# Signal transducing adaptor molecule (STAM) in Bos taurus

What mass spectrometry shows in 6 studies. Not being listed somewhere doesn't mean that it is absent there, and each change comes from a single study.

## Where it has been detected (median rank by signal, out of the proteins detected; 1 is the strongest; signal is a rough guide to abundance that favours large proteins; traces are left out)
• testis: #910 of 4400 (1 study)
• arcuate nucleus: #2000 of 4300 (1 study)
• anterior pituitary: #1900 of 3800 (1 study)
• myoblasts: #2400 of 4800 (1 study)
• submandibular gland: #2000 of 3100 (1 study)
• kidney: #2600 of 5200 (1 study)